## TRIM32 E3 ubiquitin-protein ligase TRIM32, Sus scrofa [F1SMI2]

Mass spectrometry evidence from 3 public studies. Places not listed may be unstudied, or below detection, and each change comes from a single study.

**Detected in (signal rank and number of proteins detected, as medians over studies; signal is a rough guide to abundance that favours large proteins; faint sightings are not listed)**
pituitary gland; rank 1500 of 6400 (1 study)
cerebral cortex; rank 2500 of 4600 (1 study)
caudate nucleus; rank 2900 of 5100 (1 study)
pancreatic ductal organoids; rank 4800 of 8300 (1 study)